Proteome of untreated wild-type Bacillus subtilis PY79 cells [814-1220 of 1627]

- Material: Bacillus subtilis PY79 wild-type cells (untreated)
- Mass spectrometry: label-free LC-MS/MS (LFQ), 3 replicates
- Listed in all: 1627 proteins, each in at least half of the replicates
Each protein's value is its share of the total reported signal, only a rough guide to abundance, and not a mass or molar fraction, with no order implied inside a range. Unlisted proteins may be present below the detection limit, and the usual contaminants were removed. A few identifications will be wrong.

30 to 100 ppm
gene_name	description
alsD	Alpha-acetolactate decarboxylase
argR	Arginine repressor
aroD	3-dehydroquinate dehydratase
aroE	Shikimate dehydrogenase (NADP(+))
aroH	Chorismate mutase AroH
aroK	Shikimate kinase
azr	FMN-dependent NADPH-azoreductase
bglH	Aryl-phospho-beta-D-glucosidase BglH
bioB	Biotin synthase
birA	Bifunctional ligase/repressor BirA
bmr3	Multidrug resistance protein 3
bmrA	Multidrug resistance ABC transporter ATP-binding/permease protein BmrA
brxC	Monothiol bacilliredoxin BrxC
bshA	N-acetyl-alpha-D-glucosaminyl L-malate synthase
bshB1	N-acetyl-alpha-D-glucosaminyl L-malate deacetylase 1
buk	Probable butyrate kinase
cca	CCA-adding enzyme
cccB	Cytochrome c-551
cdaA	Cyclic di-AMP synthase CdaA
cdaR	CdaA regulatory protein CdaR
cdsA	Phosphatidate cytidylyltransferase
cggR	Central glycolytic genes regulator
cgoX	Coproporphyrinogen III oxidase
cheA	Chemotaxis protein CheA
cheB	Protein-glutamate methylesterase/protein-glutamine glutaminase
cheR	Chemotaxis protein methyltransferase
cheV	Chemotaxis protein CheV
cheW	Chemotaxis protein CheW
citA	Citrate synthase 1
citZ	Citrate synthase 2
clpQ	ATP-dependent protease subunit ClpQ
coaBC	Coenzyme A biosynthesis bifunctional protein CoaBC
coaD	Phosphopantetheine adenylyltransferase
coaX	Type III pantothenate kinase
comEB	ComE operon protein 2
comN	Post-transcriptional regulator ComN
crh	HPr-like protein Crh
csoR	Copper-sensing transcriptional repressor CsoR
ctaB2	Protoheme IX farnesyltransferase 2
ctpA	Carboxy-terminal processing protease CtpA
cutJ	Copper transport protein CutJ
cypB	Bifunctional cytochrome P450/NADPH--P450 reductase 2
degS	Signal transduction histidine-protein kinase/phosphatase DegS
degV	Protein DegV
dfrA	Dihydrofolate reductase
dgk	Deoxyguanosine kinase
dhaS	Putative aldehyde dehydrogenase DhaS
dhbA	2,3-dihydro-2,3-dihydroxybenzoate dehydrogenase
dhbC	Isochorismate synthase DhbC
dhbE	2,3-dihydroxybenzoate-AMP ligase
dhbF	Dimodular nonribosomal peptide synthase
dinG	3'-5' exonuclease DinG
disA	DNA integrity scanning protein DisA
dltB	Teichoic acid D-alanyltransferase
dnaD	Replicative helicase loading/DNA remodeling protein DnaD
dnaG	DNA primase
dnaI	Replicative helicase loader DnaI
dnaX	DNA polymerase III subunit tau
dynA	Dynamin-like protein A
ecsA	ABC-type transporter ATP-binding protein EcsA
efeB	Deferrochelatase
etfB	Electron transfer flavoprotein subunit beta
exuR	Probable HTH-type transcriptional repressor ExuR
fapR	Transcription factor FapR
feuA	Iron-uptake system-binding protein
fhuC	Iron(3+)-hydroxamate import ATP-binding protein FhuC
fliD	Flagellar hook-associated protein 2
fliG	Flagellar motor switch protein FliG
fliL	Flagellar protein FliL
fliS	Flagellar secretion chaperone FliS
floT	Flotillin-like protein FloT
folC	Dihydrofolate synthase/folylpolyglutamate synthase
folK	2-amino-4-hydroxy-6-hydroxymethyldihydropteridine pyrophosphokinase
fruK	1-phosphofructokinase
gabD	Succinate-semialdehyde dehydrogenase [NADP(+)]
gamA	Glucosamine-6-phosphate deaminase 2
gbsR	HTH-type transcriptional repressor GbsR
gcvPB	Probable glycine dehydrogenase (decarboxylating) subunit 2
gdpP	Cyclic-di-AMP phosphodiesterase GdpP
glcK	Glucokinase
glnR	HTH-type transcriptional regulator GlnR
glpP	Glycerol uptake operon antiterminator regulatory protein
glpX	Fructose-1,6-bisphosphatase class 2
glvA	Maltose-6'-phosphate glucosidase
gmuD	6-phospho-beta-glucosidase GmuD
gntK	Gluconokinase
hemA	Glutamyl-tRNA reductase
hemAT	Heme-based aerotactic transducer HemAT
hemW	Heme chaperone HemW
hemZ	Oxygen-independent coproporphyrinogen-III oxidase-like protein HemZ
hepS	Heptaprenyl diphosphate synthase component 1
hepT	Heptaprenyl diphosphate synthase component 2
hflX	GTPase HflX
hisC	Histidinol-phosphate aminotransferase
hmp	Flavohemoprotein
holA	DNA polymerase III subunit delta
htrA	Serine protease Do-like HtrA
htrB	Serine protease Do-like HtrB
hxlA	3-hexulose-6-phosphate synthase
ilvC	Ketol-acid reductoisomerase (NADP(+))
iolA	Malonate-semialdehyde dehydrogenase
iolR	HTH-type transcriptional regulator IolR
ispA	Farnesyl diphosphate synthase
ispD	2-C-methyl-D-erythritol 4-phosphate cytidylyltransferase
kapB	Kinase-associated lipoprotein B
kdgR	HTH-type transcriptional regulator KdgR
khpB	RNA-binding protein KhpB
liaH	Protein LiaH
ltaS1	Lipoteichoic acid synthase 1
ltaS2	Lipoteichoic acid synthase 2
lysC	Aspartokinase 2
lytB	Amidase enhancer
lytF	Peptidoglycan endopeptidase LytF
maf	dTTP/UTP pyrophosphatase
malR	Transcriptional regulatory protein MalR
manR	Transcriptional regulator ManR
mcpB	Methyl-accepting chemotaxis protein McpB
mcpC	Methyl-accepting chemotaxis protein McpC
mcsA	Protein-arginine kinase activator protein
mcsB	Protein-arginine kinase
mdtP	Multidrug transporter protein MdtP
menA	1,4-dihydroxy-2-naphthoate octaprenyltransferase
menF	Isochorismate synthase MenF
metAA	Homoserine O-acetyltransferase
metP	Methionine import system permease protein MetP
mgfK	Gluconeogenesis factor
mgtE	Magnesium transporter MgtE
miaA	tRNA dimethylallyltransferase
minC	Septum site-determining protein MinC
mltG	Endolytic murein transglycosylase
mnmM	tRNA (mnm(5)s(2)U34)-methyltransferase
mntC	Manganese transport system membrane protein MntC
mntH	Divalent metal cation transporter MntH
moaA	GTP 3',8-cyclase
moaB	Molybdenum cofactor biosynthesis protein B
moaE	Molybdopterin synthase catalytic subunit
moeA	Molybdopterin molybdenumtransferase
mrnC	Mini-ribonuclease 3
mrpA	Na(+)/H(+) antiporter subunit A
mscL	Large-conductance mechanosensitive channel
msrA	Peptide methionine sulfoxide reductase MsrA
msrB	Peptide methionine sulfoxide reductase MsrB
mutSB	Putative endonuclease MutS2
mutY	Adenine DNA glycosylase
nadD	Nicotinate-nucleotide adenylyltransferase
nagA	N-acetylglucosamine-6-phosphate deacetylase
nagP	PTS system N-acetylglucosamine-specific EIICB component
nap	Uncharacterized carboxylesterase nap
ndoA	Endoribonuclease EndoA
ndoAI	Antitoxin EndoAI
nfeD1	Membrane protein NfeD1b
nfrA2	FMN reductase [NAD(P)H]
nrdR	Transcriptional repressor NrdR
nth	Endonuclease III
nupC	Nucleoside permease NupC
nupG	Purine nucleoside transport protein NupG
padR	Negative transcriptional regulator PadR
patB	Cystathionine beta-lyase PatB
pbpB	Penicillin-binding protein 2B
pbpD	Penicillin-binding protein 4
pbpF	Penicillin-binding protein 1F
pbpX	Putative penicillin-binding protein PbpX
pbuG	Guanine/hypoxanthine permease PbuG
pckA	Phosphoenolpyruvate carboxykinase (ATP)
pcrB	Heptaprenylglyceryl phosphate synthase
pfyP	Blue-light photoreceptor
pgsA	CDP-diacylglycerol--glycerol-3-phosphate 3-phosphatidyltransferase
pheA	Prephenate dehydratase
phoH	PhoH-like protein
plsY	Glycerol-3-phosphate acyltransferase
polX	DNA polymerase/3'-5' exonuclease PolX
ppnKA	NAD kinase 1
prkC	Serine/threonine-protein kinase PrkC
prmC	Release factor glutamine methyltransferase
proB	Glutamate 5-kinase 1
proI	Pyrroline-5-carboxylate reductase 2
prpC	Protein phosphatase PrpC
purH	Bifunctional purine biosynthesis protein PurH
purR	Purine biosynthesis transcriptional repressor PurR
purT	Formate-dependent phosphoribosylglycinamide formyltransferase
putC	1-pyrroline-5-carboxylate dehydrogenase 2
queD	6-carboxy-5,6,7,8-tetrahydropterin synthase
queE	7-carboxy-7-deazaguanine synthase
rbsC	Ribose import permease protein RbsC
recF	DNA replication and repair protein RecF
recJ	Single-stranded-DNA-specific exonuclease RecJ
recN	DNA repair protein RecN
recR	Recombination protein RecR
remA	Extracellular matrix regulatory protein A
ribC	Bifunctional riboflavin kinase/FMN adenylyltransferase
ribT	Protein RibT
rnhB	Ribonuclease HII
rnhC	Ribonuclease HIII
rnpA	Ribonuclease P protein component
rnz	Ribonuclease Z
rocG	Catabolic NAD-specific glutamate dehydrogenase RocG
rph	Rifampicin phosphotransferase
rqcH	Rqc2 homolog RqcH
rqcP2	Ribosome-associated protein quality control protein P2
rsbRC	RsbT co-antagonist protein RsbRC
rsbU	Phosphoserine phosphatase RsbU
rsgA	Small ribosomal subunit biogenesis GTPase RsgA
rsiW	Anti-sigma-W factor RsiW
rsmE	Ribosomal RNA small subunit methyltransferase E
rsmI	Ribosomal RNA small subunit methyltransferase I
rulQ	RNA-binding protein YlxQ
ruvA	Holliday junction branch migration complex subunit RuvA
sacP	PTS system sucrose-specific EIIBC component
scpB	Segregation and condensation protein B
serB	Phosphoserine phosphatase
sigB	RNA polymerase sigma-B factor
sigW	ECF RNA polymerase sigma factor SigW
sigX	ECF RNA polymerase sigma factor SigX
sipS	Signal peptidase I S
sipT	Signal peptidase I T
soj	Sporulation initiation inhibitor protein Soj
spo0A	Stage 0 sporulation protein A
spoIIIE	DNA translocase SpoIIIE
spx	Global transcriptional regulator Spx
suhB	Inositol-1-monophosphatase
tagH	Teichoic acids export ATP-binding protein TagH
tagU	Polyisoprenyl-teichoic acid--peptidoglycan teichoic acid transferase TagU
tcyC	L-cystine import ATP-binding protein TcyC
thiE	Thiamine-phosphate synthase
thiM	Hydroxyethylthiazole kinase
thrC	Threonine synthase
treR	HTH-type transcriptional regulator TreR
trmD	tRNA (guanine-N(1)-)-methyltransferase
truA	tRNA pseudouridine synthase A
truB	tRNA pseudouridine synthase B
tsaB	tRNA threonylcarbamoyladenosine biosynthesis protein TsaB
tseB	Probable cell wall elongation regulator TseB
uvrA	UvrABC system protein A
uvrB	UvrABC system protein B
walK	Sensor histidine kinase WalK
xerD	Tyrosine recombinase XerD
xpt	Xanthine phosphoribosyltransferase
xre	HTH-type transcriptional regulator Xre
xseA	Exodeoxyribonuclease 7 large subunit
yaaL	Uncharacterized protein YaaL
yaaT	Stage 0 sporulation protein YaaT
yabA	Replication initiation control protein YabA
yabB	Probable RNA methyltransferase YabB
yacD	Putative peptidyl-prolyl cis-trans isomerase YacD
yacL	Uncharacterized PIN and TRAM-domain containing protein YacL
ybaJ	Uncharacterized methyltransferase YbaJ
ybcI	Uncharacterized protein YbcI
ybfF	Uncharacterized protein YbfF
ycdA	Uncharacterized lipoprotein YcdA
yclF	Uncharacterized transporter YclF
yclJ	Uncharacterized transcriptional regulatory protein YclJ
ycsA	Probable tartrate dehydrogenase/decarboxylase
ycsD	Uncharacterized protein YcsD
ydbJ	Uncharacterized ABC transporter ATP-binding protein YdbJ
ydcI	Uncharacterized protein YdcI
ydeM	Uncharacterized protein YdeM
ydeO	UPF0750 membrane protein YdeO
ydeS	Uncharacterized HTH-type transcriptional regulator YdeS
ydfG	Uncharacterized protein YdfG
ydhC	Uncharacterized HTH-type transcriptional regulator YdhC
ydiR	Type II restriction enzyme BsuMI component YdiR
ydiS	Type II restriction enzyme BsuMI component YdiS
ydjE	Uncharacterized sugar kinase YdjE
ydjN	Uncharacterized protein YdjN
ydjO	Uncharacterized protein YdjO
yeaC	Uncharacterized protein YeaC
yeeB	Putative ATP-dependent helicase YeeB
yerA	Putative adenine deaminase YerA
yetN	Uncharacterized protein YetN
yfhJ	Uncharacterized protein YfhJ
yfjB	Uncharacterized protein YfjB
yfjC	Uncharacterized protein YfjC
yfjT	Uncharacterized protein YfjT
yfkA	Putative protein YfkA
yflK	Uncharacterized protein YflK
yfmJ	Putative NADP-dependent oxidoreductase YfmJ
yfmP	HTH-type transcriptional regulator YfmP
yfmS	Putative sensory transducer protein YfmS
ygaD	Putative multidrug export ATP-binding/permease protein YgaD
ygaE	UPF0421 protein YgaE
ygxA	Uncharacterized protein YgxA
yhaP	Uncharacterized protein YhaP
yhbD	Uncharacterized protein YhbD
yhcB	Uncharacterized protein YhcB
yhcH	Uncharacterized ABC transporter ATP-binding protein YhcH
yhcI	Uncharacterized protein YhcI
yhcT	Uncharacterized RNA pseudouridine synthase YhcT
yhcW	Putative phosphatase YhcW
yhcX	Probable hydrolase YhcX
yhdL	Probable anti-sigma-M factor YhdL
yheB	UPF0754 membrane protein YheB
yhfE	Putative aminopeptidase YhfE
yhfI	Probable metallo-hydrolase YhfI
yhfO	Uncharacterized N-acetyltransferase YhfO
yhfP	Putative quinone oxidoreductase YhfP
yhgE	Uncharacterized protein YhgE
yhzB	Uncharacterized protein YhzB
yitU	5-amino-6-(5-phospho-D-ribitylamino)uracil phosphatase YitU
yjbI	Group 2 truncated hemoglobin YjbI
yjbK	Putative triphosphatase YjbK
yjbM	GTP pyrophosphokinase YjbM
yjcF	Uncharacterized N-acetyltransferase YjcF
yjhA	Uncharacterized lipoprotein YjhA
yjoB	Uncharacterized ATPase YjoB
yjqA	Uncharacterized protein YjqA
yknX	Putative efflux system component YknX
ykpB	Uncharacterized oxidoreductase YkpB
ykrK	Uncharacterized protein YkrK
ykuN	Probable flavodoxin 1
ykuP	Probable flavodoxin 2
ykvS	Uncharacterized protein YkvS
ykzS	Uncharacterized protein YkzS
ylaI	Uncharacterized protein YlaI
ylaL	Uncharacterized protein YlaL
ylbA	Uncharacterized protein YlbA
ylbF	Regulatory protein YlbF
ylbG	UPF0298 protein YlbG
ylbL	Uncharacterized protein YlbL
ylmE	Pyridoxal phosphate homeostasis protein
yloC	Endoribonuclease YloC
ymaB	Protein YmaB
ymcA	Uncharacterized protein YmcA
ymfI	Uncharacterized oxidoreductase YmfI
yneP	Putative acyl-CoA thioesterase YneP
yobO	Putative phage-related protein YobO
yocD	Putative carboxypeptidase YocD
ypfA	Uncharacterized protein YpfA
ypjQ	Uncharacterized protein YpjQ
ypmS	Uncharacterized protein YpmS
ypoP	Uncharacterized HTH-type transcriptional regulator YpoP
yppE	Uncharacterized protein YppE
ypuI	Uncharacterized protein YpuI
ypvA	Probable ATP-dependent helicase YpvA
ypzJ	Uncharacterized protein YpzJ
yqcF	Immunity protein YqcF
yqeK	Bis(5'-nucleosyl)-tetraphosphatase, symmetrical
yqfW	Putative nucleotidase YqfW
yqgV	UPF0045 protein YqgV
yqiS	Probable phosphate butyryltransferase
yqkE	Uncharacterized protein YqkE
yqkF	Uncharacterized oxidoreductase YqkF
yrdC	Uncharacterized isochorismatase family protein YrdC
yrhF	Uncharacterized protein YrhF
yrkA	UPF0053 protein YrkA
yrkD	Uncharacterized protein YrkD
yrkL	Uncharacterized NAD(P)H oxidoreductase YrkL
yrrB	TPR repeat-containing protein YrrB
yrvD	Uncharacterized protein YrvD
yrzL	UPF0297 protein YrzL
ysmB	Uncharacterized HTH-type transcriptional regulator YsmB
ysnB	Probable metallophosphoesterase YsnB
ysoA	TPR repeat-containing protein YsoA
ytbE	Uncharacterized oxidoreductase YtbE
yteJ	Uncharacterized membrane protein YteJ
ytfP	Uncharacterized protein YtfP
ytkD	Putative 8-oxo-dGTP diphosphatase YtkD
ytoQ	Uncharacterized protein YtoQ
ytqA	Uncharacterized protein YtqA
ytrB	ABC transporter ATP-binding protein YtrB
ytrE	ABC transporter ATP-binding protein YtrE
ytrF	ABC transporter permease YtrF
yttA	Uncharacterized membrane protein YttA
ytzG	Uncharacterized RNA pseudouridine synthase YtzG
yueB	ESX secretion system protein YueB
yukB	ESX secretion system protein YukB
yukC	ESX secretion system protein YukC
yurR	Uncharacterized oxidoreductase YurR
yusU	Uncharacterized protein YusU
yutD	Putative antitoxin YutD
yutJ	NADH dehydrogenase-like protein YutJ
yuxO	Putative esterase ComA2
yvaP	Uncharacterized HTH-type transcriptional regulator YvaP
yvaV	Putative HTH-type transcriptional regulator YvaV
yvbH	Uncharacterized protein YvbH
yvbK	Uncharacterized N-acetyltransferase YvbK
yvbT	Uncharacterized protein YvbT
yvcD	TPR repeat-containing protein YvcD
yvcI	Uncharacterized Nudix hydrolase YvcI
yvcJ	Nucleotide-binding protein YvcJ
yvdT	Uncharacterized HTH-type transcriptional regulator YvdT
yvyE	IMPACT family member YvyE
ywbD	Putative ribosomal RNA large subunit methyltransferase YwbD
ywbO	Uncharacterized protein YwbO
ywdF	Uncharacterized glycosyltransferase YwdF
ywgA	Uncharacterized protein YwgA
ywhA	Uncharacterized HTH-type transcriptional regulator YwhA
ywjA	Uncharacterized ABC transporter ATP-binding protein YwjA
ywlC	Threonylcarbamoyl-AMP synthase
ywlG	UPF0340 protein YwlG
ywnA	Putative HTH-type transcriptional regulator YwnA
ywnB	Uncharacterized protein YwnB
ywnG	Uncharacterized protein YwnG
ywnH	Putative phosphinothricin acetyltransferase YwnH
ywpF	Uncharacterized protein YwpF
ywpJ	Phosphatase YwpJ
ywqJ	Toxin YwqJ
ywsB	Cell wall-binding protein YwsB
yxaF	Uncharacterized HTH-type transcriptional regulator YxaF
yxiG	Uncharacterized protein YxiG
yxjI	Uncharacterized protein YxjI
yxkD	UPF0750 membrane protein YxkD
yxxD	Immunity protein YxxD
yxzC	Uncharacterized protein YxzC
yyaE	Probable oxidoreductase YyaE
yydB	Uncharacterized metallophosphoesterase-like protein YydB
yyzM	Uncharacterized protein YyzM
znuC	High-affinity zinc uptake system ATP-binding protein ZnuC